Macaca fascicularis Plexin B1 (PLXNB1)

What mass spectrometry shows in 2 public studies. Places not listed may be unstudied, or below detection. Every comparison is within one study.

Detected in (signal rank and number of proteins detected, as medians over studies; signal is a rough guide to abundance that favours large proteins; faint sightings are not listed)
- spinal cord | no. 1700 of 5200 (1 study)
- cerebral cortex | no. 1900 of 5300 (1 study)

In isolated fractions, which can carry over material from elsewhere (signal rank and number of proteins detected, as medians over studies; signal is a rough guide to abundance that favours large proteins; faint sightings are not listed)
- cerebral cortex, synaptosomes | no. 2200 of 7900 (1 study)